# Homo sapiens LINS1 Protein Lines homolog 1

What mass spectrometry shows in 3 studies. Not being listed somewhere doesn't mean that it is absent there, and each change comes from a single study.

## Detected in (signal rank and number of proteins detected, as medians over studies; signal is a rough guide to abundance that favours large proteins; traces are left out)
  MO3.13 cells [no. 870 of 1700 (1 study)]

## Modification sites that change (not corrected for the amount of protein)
  S591 phosphorylation (Q8NG48): 10% serum (10 min) vs untreated — human DLD-1 cells — 5.8x higher (n=4)
  S591 phosphorylation (Q8NG48): 10% serum (10 min) vs untreated — human ML-1 cells — 11x higher (n=4)
  T94 and/or T100 phosphorylation (Q8NG48): M2a (M-CSF, then IL-4 and IL-13) vs M1 (GM-CSF, then LPS and IFN-γ) — primary human monocyte-derived macrophages differentiated in vitro from blood CD14+ monocytes — 18x higher (n=4)